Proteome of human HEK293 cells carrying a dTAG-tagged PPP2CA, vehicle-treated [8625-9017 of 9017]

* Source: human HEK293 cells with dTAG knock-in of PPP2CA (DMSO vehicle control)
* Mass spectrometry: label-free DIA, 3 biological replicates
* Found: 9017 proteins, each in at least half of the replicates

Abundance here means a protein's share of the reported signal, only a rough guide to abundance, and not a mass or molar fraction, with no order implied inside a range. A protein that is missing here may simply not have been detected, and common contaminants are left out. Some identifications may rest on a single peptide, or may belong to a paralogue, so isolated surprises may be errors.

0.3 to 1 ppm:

| gene | accession | protein |
| --- | --- | --- |
| ACP3 | P15309 | Prostatic acid phosphatase |
| ADAD1 | Q96M93 | Adenosine deaminase domain-containing protein 1 |
| AFAP1L2 | Q8N4X5 | Actin filament-associated protein 1-like 2 |
| AGO4 | Q9HCK5 | Protein argonaute-4 |
| AKAP5 | P24588 | A-kinase anchor protein 5 |
| AKR1C1/AKR1C2 | Q04828 | Aldo-keto reductase family 1 member C1 |
| ALPK1 | Q96QP1 | Alpha-protein kinase 1 |
| ALPL | P05186 | Alkaline phosphatase, tissue-nonspecific isozyme |
| ANKRD63 | C9JTQ0 | Ankyrin repeat domain-containing protein 63 |
| ANKS6 | Q68DC2 | Ankyrin repeat and SAM domain-containing protein 6 |
| ARAP2 | Q8WZ64 | Arf-GAP with Rho-GAP domain, ANK repeat and PH domain-containing protein 2 |
| ARHGAP22 | Q7Z5H3 | Rho GTPase-activating protein 22 |
| ATG4D | Q86TL0 | Cysteine protease ATG4D |
| ATP23 | Q9Y6H3 | Mitochondrial inner membrane protease ATP23 homolog |
| B3GALT1 | Q9Y5Z6 | Beta-1,3-galactosyltransferase 1 |
| BCAS1 | O75363 | Breast carcinoma-amplified sequence 1 |
| BFAR | Q9NZS9 | Bifunctional apoptosis regulator |
| BRCA2 | P51587 | Breast cancer type 2 susceptibility protein |
| BTBD7 | Q9P203 | BTB/POZ domain-containing protein 7 |
| C11orf49 | C11orf49 |  |
| C16orf87 | Q6PH81 | UPF0547 protein C16orf87 |
| C1orf21 | Q9H246 | Uncharacterized protein C1orf21 |
| C6orf136 | Q5SQH8 | Uncharacterized protein C6orf136 |
| C8orf76/ZHX1-C8orf76 | Q96K31 | Uncharacterized protein C8orf76 |
| CACNA1H | O95180 | Voltage-dependent T-type calcium channel subunit alpha-1H |
| CACNA2D2 | Q9NY47 | Voltage-dependent calcium channel subunit alpha-2/delta-2 |
| CADM2 | Q8N3J6 | Cell adhesion molecule 2 |
| CAMTA2 | O94983 | Calmodulin-binding transcription activator 2 |
| CARD10 | Q9BWT7 | Caspase recruitment domain-containing protein 10 |
| CBARP | Q8N350 | Voltage-dependent calcium channel beta subunit-associated regulatory protein |
| CCNF | P41002 | Cyclin-F |
| CDK20 | Q8IZL9 | Cyclin-dependent kinase 20 |
| CDON | Q4KMG0 | Cell adhesion molecule-related/down-regulated by oncogenes |
| CENPW | Q5EE01 | Centromere protein W |
| CEP89 | Q96ST8 | Centrosomal protein of 89 kDa |
| CERK | Q8TCT0 | Ceramide kinase |
| CFD | P00746 | Complement factor D |
| CGNL1 | Q0VF96 | Cingulin-like protein 1 |
| CHN2 | P52757 | Beta-chimaerin |
| CLCN2 | P51788 | Chloride channel protein 2 |
| CLCN6 | P51797 | H(+)/Cl(-) exchange transporter 6 |
| COL25A1 | Q9BXS0 | Collagen alpha-1(XXV) chain |
| COP1 | Q8NHY2 | E3 ubiquitin-protein ligase COP1 |
| CPN1 | P15169 | Carboxypeptidase N catalytic chain |
| CRY2 | Q49AN0 | Cryptochrome-2 |
| CYP4F22 | Q6NT55 | Ultra-long-chain fatty acid omega-hydroxylase |
| DACT3 | Q96B18 | Dapper homolog 3 |
| DCLK2 | Q8N568 | Serine/threonine-protein kinase DCLK2 |
| DDN | O94850 | Dendrin |
| DEF8 | Q6ZN54 | Differentially expressed in FDCP 8 homolog |
| DENND5B | Q6ZUT9 | DENN domain-containing protein 5B |
| DNAH8 | Q96JB1 | Dynein axonemal heavy chain 8 |
| DNAJB5 | O75953 | DnaJ homolog subfamily B member 5 |
| DNASE1L1 | P49184 | Deoxyribonuclease-1-like 1 |
| DOCK3 | Q8IZD9 | Dedicator of cytokinesis protein 3 |
| DOCK8 | Q8NF50 | Dedicator of cytokinesis protein 8 |
| DPF1 | Q92782 | Zinc finger protein neuro-d4 |
| E2F7 | Q96AV8 | Transcription factor E2F7 |
| E2F8 | A0AVK6 | Transcription factor E2F8 |
| EDEM1 | Q92611 | ER degradation-enhancing alpha-mannosidase-like protein 1 |
| EFNA5 | P52803 | Ephrin-A5 |
| ELAC1 | Q9H777 | Zinc phosphodiesterase ELAC protein 1 |
| EMILIN3 | Q9NT22 | EMILIN-3 |
| EML5 | Q05BV3 | Echinoderm microtubule-associated protein-like 5 |
| ENTPD6 | O75354 | Ectonucleoside triphosphate diphosphohydrolase 6 |
| EPOP | A6NHQ4 | Elongin BC and Polycomb repressive complex 2-associated protein |
| ESRRG | P62508 | Estrogen-related receptor gamma |
| FAAH | O00519 | Fatty-acid amide hydrolase 1 |
| FAAP20 | Q6NZ36 | Fanconi anemia core complex-associated protein 20 |
| FAM161A | Q3B820 | Protein FAM161A |
| FAM171A1 | Q5VUB5 | Protein FAM171A1 |
| FAM210A | Q96ND0 | Protein FAM210A |
| FANCC | Q00597 | Fanconi anemia group C protein |
| FBXO10 | Q9UK96 | F-box only protein 10 |
| FBXO31 | Q5XUX0 | F-box only protein 31 |
| FBXW7 | Q969H0 | F-box/WD repeat-containing protein 7 |
| FEM1C | Q96JP0 | Protein fem-1 homolog C |
| FKTN | O75072 | Ribitol-5-phosphate transferase FKTN |
| FRMD4A | Q9P2Q2 | FERM domain-containing protein 4A |
| FUT1 | P19526 | Galactoside alpha-(1,2)-fucosyltransferase 1 |
| GALNT11 | Q8NCW6 | Polypeptide N-acetylgalactosaminyltransferase 11 |
| GAS6 | Q14393 | Growth arrest-specific protein 6 |
| GMPR | P36959 | GMP reductase 1 |
| GNPTAB | Q3T906 | N-acetylglucosamine-1-phosphotransferase subunits alpha/beta |
| GPR108 | Q9NPR9 | Protein GPR108 |
| GREB1 | Q4ZG55 | Protein GREB1 |
| GRID2IP | A4D2P6 | Delphilin |
| GTF2IRD1 | Q9UHL9 | General transcription factor II-I repeat domain-containing protein 1 |
| GZF1 | Q9H116 | GDNF-inducible zinc finger protein 1 |
| HAPLN3 | Q96S86 | Hyaluronan and proteoglycan link protein 3 |
| HERPUD1 | Q15011 | Homocysteine-responsive endoplasmic reticulum-resident ubiquitin-like domain member 1 protein |
| HHIP | Q96QV1 | Hedgehog-interacting protein |
| HID1 | Q8IV36 | Protein HID1 |
| HIVEP1 | P15822 | Zinc finger protein 40 |
| HMGXB3 | Q12766 | HMG domain-containing protein 3 |
| HNF4G | Q14541 | Hepatocyte nuclear factor 4-gamma |
| HOXA4 | Q00056 | Homeobox protein Hox-A4 |
| HOXC6 | P09630 | Homeobox protein Hox-C6 |
| HOXC9 | P31274 | Homeobox protein Hox-C9 |
| ID1 | P41134 | DNA-binding protein inhibitor ID-1 |
| IKZF1/IKZF3 | Q13422 | DNA-binding protein Ikaros |
| ITGB1BP1 | O14713 | Integrin beta-1-binding protein 1 |
| JAG1/JAG2 | P78504 | Protein jagged-1 |
| KCTD13 | Q8WZ19 | BTB/POZ domain-containing adapter for CUL3-mediated RhoA degradation protein 1 |
| KCTD7 | Q96MP8 | BTB/POZ domain-containing protein KCTD7 |
| KIAA0753 | Q2KHM9 | Protein moonraker |
| KIF3C | O14782 | Kinesin-like protein KIF3C |
| KLHL17 | Q6TDP4 | Kelch-like protein 17 |
| LCORL | Q8N3X6 | Ligand-dependent nuclear receptor corepressor-like protein |
| LRRC28 | Q86X40 | Leucine-rich repeat-containing protein 28 |
| LRRC34 | Q8IZ02 | Leucine-rich repeat-containing protein 34 |
| LRRC58 | Q96CX6 | Leucine-rich repeat-containing protein 58 |
| LTBP1 | Q14766 | Latent-transforming growth factor beta-binding protein 1 |
| MAFK | O60675 | Transcription factor MafK |
| MAOB | P27338 | Amine oxidase [flavin-containing] B |
| MAP3K11 | Q16584 | Mitogen-activated protein kinase kinase kinase 11 |
| MARK4 | Q96L34 | MAP/microtubule affinity-regulating kinase 4 |
| MICALL2 | Q8IY33 | MICAL-like protein 2 |
| MKS1 | Q9NXB0 | Tectonic-like complex member MKS1 |
| MME | P08473 | Neprilysin |
| MPPE1 | Q53F39 | Metallophosphoesterase 1 |
| MROH1 | Q8NDA8 | Maestro heat-like repeat-containing protein family member 1 |
| MST1L | Q2TV78 | Putative macrophage stimulating 1-like protein |
| MSX1 | P28360 | Homeobox protein MSX-1 |
| MT-CO3 | P00414 | Cytochrome c oxidase subunit 3 |
| MTHFD2L | Q9H903 | Bifunctional methylenetetrahydrofolate dehydrogenase/cyclohydrolase 2, mitochondrial |
| MYNN | Q9NPC7 | Myoneurin |
| N4BP2L2 | Q92802 | NEDD4-binding protein 2-like 2 |
| N4BP3 | O15049 | NEDD4-binding protein 3 |
| NDFIP2 | Q9NV92 | NEDD4 family-interacting protein 2 |
| NDST2 | P52849 | Bifunctional heparan sulfate N-deacetylase/N-sulfotransferase 2 |
| NHS | Q6T4R5 | Actin remodeling regulator NHS |
| NKD2 | Q969F2 | Protein naked cuticle homolog 2 |
| NPR1 | P16066 | Atrial natriuretic peptide receptor 1 |
| NR1D2 | Q14995 | Nuclear receptor subfamily 1 group D member 2 |
| NR2E1 | Q9Y466 | Nuclear receptor subfamily 2 group E member 1 |
| NSUN3 | Q9H649 | tRNA (cytosine(34)-C(5))-methyltransferase, mitochondrial |
| NUDT7 | P0C024 | Peroxisomal coenzyme A diphosphatase NUDT7 |
| NXT2 | Q9NPJ8 | NTF2-related export protein 2 |
| ONECUT2 | O95948 | One cut domain family member 2 |
| P2RY1 | P47900 | P2Y purinoceptor 1 |
| PACSIN1 | Q9BY11 | Protein kinase C and casein kinase substrate in neurons protein 1 |
| PALB2 | Q86YC2 | Partner and localizer of BRCA2 |
| PAQR3 | Q6TCH7 | Progestin and adipoQ receptor family member 3 |
| PAQR4 | Q8N4S7 | Progestin and adipoQ receptor family member 4 |
| PARD3B | Q8TEW8 | Partitioning defective 3 homolog B |
| PAX9 | P55771 | Paired box protein Pax-9 |
| PCDHGC3 | Q9UN70 | Protocadherin gamma-C3 |
| PDP2 | Q9P2J9 | [Pyruvate dehydrogenase [acetyl-transferring]]-phosphatase 2, mitochondrial |
| PELI1 | Q96FA3 | E3 ubiquitin-protein ligase pellino homolog 1 |
| PIK3AP1 | Q6ZUJ8 | Phosphoinositide 3-kinase adapter protein 1 |
| PIK3CD | O00329 | Phosphatidylinositol 4,5-bisphosphate 3-kinase catalytic subunit delta isoform |
| PLAGL2 | Q9UPG8 | Zinc finger protein PLAGL2 |
| PLAT | P00750 | Tissue-type plasminogen activator |
| PLCB1 | Q9NQ66 | 1-phosphatidylinositol 4,5-bisphosphate phosphodiesterase beta-1 |
| PLCL1 | Q15111 | Inactive phospholipase C-like protein 1 |
| PLEKHA7 | Q6IQ23 | Pleckstrin homology domain-containing family A member 7 |
| POLM | Q9NP87 | DNA-directed DNA/RNA polymerase mu |
| PPDPF | Q9H3Y8 | Pancreatic progenitor cell differentiation and proliferation factor |
| PREX1 | Q8TCU6 | Phosphatidylinositol 3,4,5-trisphosphate-dependent Rac exchanger 1 protein |
| PRIMPOL | Q96LW4 | DNA-directed primase/polymerase protein |
| PRRT4 | C9JH25 | Proline-rich transmembrane protein 4 |
| PTPDC1 | A2A3K4 | Protein tyrosine phosphatase domain-containing protein 1 |
| PUS10 | Q3MIT2 | tRNA pseudouridine synthase Pus10 |
| PXYLP1 | Q8TE99 | 2-phosphoxylose phosphatase 1 |
| QPCT | Q16769 | Glutaminyl-peptide cyclotransferase |
| RAB9B | Q9NP90 | Ras-related protein Rab-9B |
| RAPGEF5 | Q92565 | Rap guanine nucleotide exchange factor 5 |
| RBAK | Q9NYW8 | RB-associated KRAB zinc finger protein |
| RCBTB1 | Q8NDN9 | RCC1 and BTB domain-containing protein 1 |
| RESF1 | Q9HCM1 | Retroelement silencing factor 1 |
| RGN | Q15493 | Regucalcin |
| RIT1 | Q92963 | GTP-binding protein Rit1 |
| RNF128 | Q8TEB7 | E3 ubiquitin-protein ligase RNF128 |
| RNF150 | Q9ULK6 | RING finger protein 150 |
| RNF19A | Q9NV58 | E3 ubiquitin-protein ligase RNF19A |
| RSC1A1 | Q92681 | Regulatory solute carrier protein family 1 member 1 |
| RTN4RL2 | Q86UN3 | Reticulon-4 receptor-like 2 |
| SEMA3E | O15041 | Semaphorin-3E |
| SEMA4C | Q9C0C4 | Semaphorin-4C |
| SENP7 | Q9BQF6 | Sentrin-specific protease 7 |
| SERPINB8/SERPINB9 | P50452 | Serpin B8 |
| SFXN5 | Q8TD22 | Sideroflexin-5 |
| SGMS1 | Q86VZ5 | Phosphatidylcholine:ceramide cholinephosphotransferase 1 |
| SH3BP5L | Q7L8J4 | SH3 domain-binding protein 5-like |
| SLC16A3 | O15427 | Monocarboxylate transporter 4 |
| SLC25A42 | Q86VD7 | Mitochondrial coenzyme A transporter SLC25A42 |
| SLC9C2 | Q5TAH2 | Sodium/hydrogen exchanger 11 |
| SOX11 | P35716 | Transcription factor SOX-11 |
| SOX13 | Q9UN79 | Transcription factor SOX-13 |
| SPIN2B | Q9BPZ2 | Spindlin-2B |
| ST3GAL2 | Q16842 | CMP-N-acetylneuraminate-beta-galactosamide-alpha-2,3-sialyltransferase 2 |
| STEAP1/STEAP1B | Q9UHE8 | STEAP1 protein |
| STK17A | Q9UEE5 | Serine/threonine-protein kinase 17A |
| STMN2 | Q93045 | Stathmin-2 |
| STRADB | Q9C0K7 | STE20-related kinase adapter protein beta |
| SUCO | Q9UBS9 | SUN domain-containing ossification factor |
| SUSD1 | Q6UWL2 | Sushi domain-containing protein 1 |
| SYTL1 | Q8IYJ3 | Synaptotagmin-like protein 1 |
| TAF4B | Q92750 | Transcription initiation factor TFIID subunit 4B |
| TBC1D16 | Q8TBP0 | TBC1 domain family member 16 |
| TESC | Q96BS2 | Calcineurin B homologous protein 3 |
| TGFB1I1 | O43294 | Transforming growth factor beta-1-induced transcript 1 protein |
| TGFBR3 | Q03167 | Transforming growth factor beta receptor type 3 |
| TICAM1 | Q8IUC6 | TIR domain-containing adapter molecule 1 |
| TMEM175 | Q9BSA9 | Endosomal/lysosomal proton channel TMEM175 |
| TMEM208 | Q9BTX3 | Transmembrane protein 208 |
| TMEM231 | Q9H6L2 | Transmembrane protein 231 |
| TMEM62 | Q0P6H9 | Transmembrane protein 62 |
| TMEM63C | Q9P1W3 | Osmosensitive cation channel TMEM63C |
| TNFRSF1A | P19438 | Tumor necrosis factor receptor superfamily member 1A |
| TNFRSF21 | O75509 | Tumor necrosis factor receptor superfamily member 21 |
| TNKS2 | Q9H2K2 | Poly [ADP-ribose] polymerase tankyrase-2 |
| TOB2 | Q14106 | Protein Tob2 |
| TRIM39 | Q9HCM9 | E3 ubiquitin-protein ligase TRIM39 |
| TRIM59 | Q8IWR1 | Tripartite motif-containing protein 59 |
| TRPM7 | Q96QT4 | Transient receptor potential cation channel subfamily M member 7 |
| TSHZ2/TSHZ3 | Q9NRE2 | Teashirt homolog 2 |
| TSPO | TSPO |  |
| TSSK4 | Q6SA08 | Testis-specific serine/threonine-protein kinase 4 |
| TTC32 | Q5I0X7 | Tetratricopeptide repeat protein 32 |
| TTLL5 | Q6EMB2 | Tubulin polyglutamylase TTLL5 |
| UBE2L6 | O14933 | Ubiquitin/ISG15-conjugating enzyme E2 L6 |
| UBXN2A | P68543 | UBX domain-containing protein 2A |
| UBXN2B | Q14CS0 | UBX domain-containing protein 2B |
| UMAD1 | C9J7I0 | UBAP1-MVB12-associated (UMA)-domain containing protein 1 |
| USP31 | Q70CQ4 | Ubiquitin carboxyl-terminal hydrolase 31 |
| WWC1 | Q8IX03 | Protein KIBRA |
| WWP2 | O00308 | NEDD4-like E3 ubiquitin-protein ligase WWP2 |
| XRCC2 | O43543 | DNA repair protein XRCC2 |
| ZBTB45 | Q96K62 | Zinc finger and BTB domain-containing protein 45 |
| ZBTB5 | O15062 | Zinc finger and BTB domain-containing protein 5 |
| ZBTB7B | O15156 | Zinc finger and BTB domain-containing protein 7B |
| ZC3H12A | Q5D1E8 | Endoribonuclease ZC3H12A |
| ZC3H12C | Q9C0D7 | Probable ribonuclease ZC3H12C |
| ZFP14 | Q9HCL3 | Zinc finger protein 14 homolog |
| ZFP37 | Q9Y6Q3 | Zinc finger protein 37 homolog |
| ZFP62 | Q8NB50 | Zinc finger protein 62 homolog |
| ZFPM1 | Q8IX07 | Zinc finger protein ZFPM1 |
| ZFYVE28 | Q9HCC9 | Lateral signaling target protein 2 homolog |
| ZNF100 | Q8IYN0 | Zinc finger protein 100 |
| ZNF234 | Q14588 | Zinc finger protein 234 |
| ZNF264 | O43296 | Zinc finger protein 264 |
| ZNF367 | Q7RTV3 | Zinc finger protein 367 |
| ZNF408 | Q9H9D4 | Zinc finger protein 408 |
| ZNF440 | Q8IYI8 | Zinc finger protein 440 |
| ZNF480 | Q8WV37 | Zinc finger protein 480 |
| ZNF500 | O60304 | Zinc finger protein 500 |
| ZNF580 | Q9UK33 | Zinc finger protein 580 |
| ZNF587 | Q96SQ5 | Zinc finger protein 587 |
| ZNF607 | Q96SK3 | Zinc finger protein 607 |
| ZNF653 | Q96CK0 | Zinc finger protein 653 |
| ZNF678 | Q5SXM1 | Zinc finger protein 678 |
| ZNF696 | Q9H7X3 | Zinc finger protein 696 |
| ZNF70 | Q9UC06 | Zinc finger protein 70 |
| ZNF714 | Q96N38 | Zinc finger protein 714 |
| ZNF766 | Q5HY98 | Zinc finger protein 766 |
| ZNF773 | Q6PK81 | Zinc finger protein 773 |
| ZNF784 | Q8NCA9 | Zinc finger protein 784 |
| ZNF845 | Q96IR2 | Zinc finger protein 845 |
| ZNRF1 | Q8ND25 | E3 ubiquitin-protein ligase ZNRF1 |
| ZSCAN12 | O43309 | Zinc finger and SCAN domain-containing protein 12 |
| ZSCAN20 | P17040 | Zinc finger and SCAN domain-containing protein 20 |
| ZSCAN5A | Q9BUG6 | Zinc finger and SCAN domain-containing protein 5A |
| ZXDB/ZXDC | P98169 | Zinc finger X-linked protein ZXDB |

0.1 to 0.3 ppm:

| gene | accession | protein name |
| --- | --- | --- |
| ADGRB3 | O60242 | Adhesion G protein-coupled receptor B3 |
| AMOTL2 | Q9Y2J4 | Angiomotin-like protein 2 |
| AOPEP | Q8N6M6 | Aminopeptidase O |
| ARHGEF28 | Q8N1W1 | Rho guanine nucleotide exchange factor 28 |
| BATF3 | Q9NR55 | Basic leucine zipper transcriptional factor ATF-like 3 |
| C1orf174 | Q8IYL3 | UPF0688 protein C1orf174 |
| C2orf68 | Q2NKX9 | UPF0561 protein C2orf68 |
| CAPRIN2 | Q6IMN6 | Caprin-2 |
| CASTOR1 | Q8WTX7 | Cytosolic arginine sensor for mTORC1 subunit 1 |
| CDKL4 | Q5MAI5 | Cyclin-dependent kinase-like 4 |
| CXCR4 | P61073 | C-X-C chemokine receptor type 4 |
| DENND2C | Q68D51 | DENN domain-containing protein 2C |
| DLL1 | O00548 | Delta-like protein 1 |
| DUSP1 | P28562 | Dual specificity protein phosphatase 1 |
| DYRK1B | Q9Y463 | Dual specificity tyrosine-phosphorylation-regulated kinase 1B |
| ELOVL6 | Q9H5J4 | Very long chain fatty acid elongase 6 |
| EMX1 | Q04741 | Homeobox protein EMX1 |
| ENPP2 | Q13822 | Autotaxin |
| ETNK2 | Q9NVF9 | Ethanolamine kinase 2 |
| FAM13B | Q9NYF5 | Protein FAM13B |
| FAM193B | Q96PV7 | Protein FAM193B |
| FAM216A | Q8WUB2 | Protein FAM216A |
| FAM219B | Q5XKK7 | Protein FAM219B |
| FBN1 | P35555 | Fibrillin-1 |
| FDXACB1 | Q9BRP7 | Ferredoxin-fold anticodon-binding domain-containing protein 1 |
| FLT4 | P35916 | Vascular endothelial growth factor receptor 3 |
| FMN2 | Q9NZ56 | Formin-2 |
| FOXG1 | P55316 | Forkhead box protein G1 |
| FRAS1 | Q86XX4 | Extracellular matrix organizing protein FRAS1 |
| FRMD5 | Q7Z6J6 | FERM domain-containing protein 5 |
| GANC | Q8TET4 | Neutral alpha-glucosidase C |
| GDPD3 | Q7L5L3 | Lysophospholipase D GDPD3 |
| GNAO1 | P09471 | Guanine nucleotide-binding protein G(o) subunit alpha |
| GPR63 | Q9BZJ6 | Probable G-protein coupled receptor 63 |
| GTDC1 | Q4AE62 | tRNA-queuosine alpha-mannosyltransferase |
| GUCD1 | Q96NT3 | Protein GUCD1 |
| HINFP | Q9BQA5 | Histone H4 transcription factor |
| HIPK1 | Q86Z02 | Homeodomain-interacting protein kinase 1 |
| HMGA2 | P52926 | High mobility group protein HMGI-C |
| HMGN2/HMGN3 | P05204 | Non-histone chromosomal protein HMG-17 |
| ISG20 | Q96AZ6 | Interferon-stimulated gene 20 kDa protein |
| KDM6B | O15054 | Lysine-specific demethylase 6B |
| KLF5 | Q13887 | Krueppel-like factor 5 |
| KLHL24 | Q6TFL4 | Kelch-like protein 24 |
| LOX | P28300 | Protein-lysine 6-oxidase |
| LOXL2 | Q9Y4K0 | Lysyl oxidase homolog 2 |
| MAFF | Q9ULX9 | Transcription factor MafF |
| MICB | Q29980 | MHC class I polypeptide-related sequence B |
| MITF | O75030 | Microphthalmia-associated transcription factor |
| MOSPD3 | O75425 | Motile sperm domain-containing protein 3 |
| MYOM2 | P54296 | Myomesin-2 |
| MYOZ2 | Q9NPC6 | Myozenin-2 |
| MYRF | Q9Y2G1 | Myelin regulatory factor |
| NLRC5 | Q86WI3 | Protein NLRC5 |
| NR1H2/NR1H3 | P55055 | Oxysterols receptor LXR-beta |
| OAF | Q86UD1 | Out at first protein homolog |
| OAZ1 | P54368 | Ornithine decarboxylase antizyme 1 |
| PGBD1 | Q96JS3 | PiggyBac transposable element-derived protein 1 |
| PIGB | Q92521 | GPI alpha-1,2-mannosyltransferase 3 |
| PLPP1 | O14494 | Phospholipid phosphatase 1 |
| PLXDC2 | Q6UX71 | Plexin domain-containing protein 2 |
| PRDM6 | Q9NQX0 | Putative histone-lysine N-methyltransferase PRDM6 |
| PSMD5 | Q16401 | 26S proteasome non-ATPase regulatory subunit 5 |
| PURG | Q9UJV8 | Purine-rich element-binding protein gamma |
| RBL2 | Q08999 | Retinoblastoma-like protein 2 |
| RELT | Q969Z4 | Tumor necrosis factor receptor superfamily member 19L |
| RMND5B | Q96G75 | E3 ubiquitin-protein transferase RMND5B |
| RNF217 | Q8TC41 | E3 ubiquitin-protein ligase RNF217 |
| RRAGB | Q5VZM2 | Ras-related GTP-binding protein B |
| RWDD3 | Q9Y3V2 | RWD domain-containing protein 3 |
| SKAP2 | O75563 | Src kinase-associated phosphoprotein 2 |
| SLC22A5 | O76082 | Organic cation/carnitine transporter 2 |
| SOX9 | P48436 | Transcription factor SOX-9 |
| SRCIN1 | Q9C0H9 | SRC kinase signaling inhibitor 1 |
| STARD4 | Q96DR4 | StAR-related lipid transfer protein 4 |
| TCF7L2 | Q9NQB0 | Transcription factor 7-like 2 |
| TET2 | Q6N021 | Methylcytosine dioxygenase TET2 |
| THAP9 | Q9H5L6 | DNA transposase THAP9 |
| TLCD3A | Q8TBR7 | TLC domain-containing protein 3A |
| TMED3 | Q9Y3Q3 | Transmembrane emp24 domain-containing protein 3 |
| TNS1 | Q9HBL0 | Tensin-1 |
| TRIB3 | Q96RU7 | Tribbles homolog 3 |
| TTC23 | Q5W5X9 | Tetratricopeptide repeat protein 23 |
| VANGL2 | Q9ULK5 | Vang-like protein 2 |
| ZBTB41 | Q5SVQ8 | Zinc finger and BTB domain-containing protein 41 |
| ZFP90 | Q8TF47 | Zinc finger protein 90 homolog |
| ZKSCAN3 | Q9BRR0 | Zinc finger protein with KRAB and SCAN domains 3 |
| ZNF14 | P17017 | Zinc finger protein 14 |
| ZNF200 | P98182 | Zinc finger protein 200 |
| ZNF227 | Q86WZ6 | Zinc finger protein 227 |
| ZNF239 | Q16600 | Zinc finger protein 239 |
| ZNF32 | P17041 | Zinc finger protein 32 |
| ZNF329 | Q86UD4 | Zinc finger protein 329 |
| ZNF410 | Q86VK4 | Zinc finger protein 410 |
| ZNF420 | Q8TAQ5 | Zinc finger protein 420 |
| ZNF521 | Q96K83 | Zinc finger protein 521 |
| ZNF551 | Q7Z340 | Zinc finger protein 551 |
| ZNF587B/ZNF814 | E7ETH6 | Zinc finger protein 587B |
| ZNF649 | Q9BS31 | Zinc finger protein 649 |
| ZNF680 | Q8NEM1 | Zinc finger protein 680 |
| ZNF765 | Q7L2R6 | Zinc finger protein 765 |
| ZNF772 | Q68DY9 | Zinc finger protein 772 |

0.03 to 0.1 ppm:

| symbol | accession | protein |
| --- | --- | --- |
| BRME1 | Q0VDD7 | Break repair meiotic recombinase recruitment factor 1 |
| CARD6 | Q9BX69 | Caspase recruitment domain-containing protein 6 |
| COMMD1 | Q8N668 | COMM domain-containing protein 1 |
| DISP1 | Q96F81 | Protein dispatched homolog 1 |
| EP400P1 | Q6ZTU2 | Putative EP400-like protein |
| HACD1 | B0YJ81 | Very-long-chain (3R)-3-hydroxyacyl-CoA dehydratase 1 |
| IPMK | Q8NFU5 | Inositol polyphosphate multikinase |
| IQSEC2 | Q5JU85 | IQ motif and SEC7 domain-containing protein 2 |
| LIN7B | Q9HAP6 | Protein lin-7 homolog B |
| LYRM1 | O43325 | LYR motif-containing protein 1 |
| NMB | P08949 | Neuromedin-B |
| PDIK1L | Q8N165 | Serine/threonine-protein kinase PDIK1L |
| PGBD2 | Q6P3X8 | PiggyBac transposable element-derived protein 2 |
| PRDM8 | Q9NQV8 | PR domain zinc finger protein 8 |
| SLC39A1 | Q9NY26 | Zinc transporter ZIP1 |
| SLC44A5 | Q8NCS7 | Choline transporter-like protein 5 |
| SPIDR | Q14159 | DNA repair-scaffolding protein |
| SPIRE2 | Q8WWL2 | Protein spire homolog 2 |
| STUM | Q69YW2 | Protein stum homolog |
| TTLL7 | Q6ZT98 | Tubulin polyglutamylase TTLL7 |
| TYMP | P19971 | Thymidine phosphorylase |
| VLDLR | P98155 | Very low-density lipoprotein receptor |
| ZNF286A | Q9HBT8 | Zinc finger protein 286A |
| ZNF543 | Q08ER8 | Zinc finger protein 543 |

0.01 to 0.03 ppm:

| symbol | accession | name |
| --- | --- | --- |
| DPM3 | Q9P2X0 | Dolichol-phosphate mannosyltransferase subunit 3 |
| UTP14C | Q5TAP6 | U3 small nucleolar RNA-associated protein 14 homolog C |